== Serum TCA cycle intermediates in weight-stable pancreatic cancer patients versus control patients ==

Serum was taken from pancreatic cancer patients who had not lost weight and from control patients. All were candidates for abdominal surgery, so the cancer patients were not at an end stage of disease. The project studies cachexia, the involuntary loss of muscle and fat that affects most pancreatic cancer patients, and uses serum to look for metabolic signs of the disease. The panel covers TCA cycle intermediates, lactate, 2-hydroxyglutarate and the amino acids glutamate and aspartate.

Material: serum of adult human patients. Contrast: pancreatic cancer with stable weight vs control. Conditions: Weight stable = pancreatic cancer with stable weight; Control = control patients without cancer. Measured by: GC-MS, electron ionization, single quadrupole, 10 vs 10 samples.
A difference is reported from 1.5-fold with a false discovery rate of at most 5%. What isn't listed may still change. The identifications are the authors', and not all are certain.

Of 12 compounds tested, none was higher and 1 lower in “Weight stable” than in “Control”.

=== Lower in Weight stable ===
- Fumaric acid — 1.6×

Fumarate, a TCA cycle intermediate formed from succinate, is lower in the cancer patients, by 1.6-fold.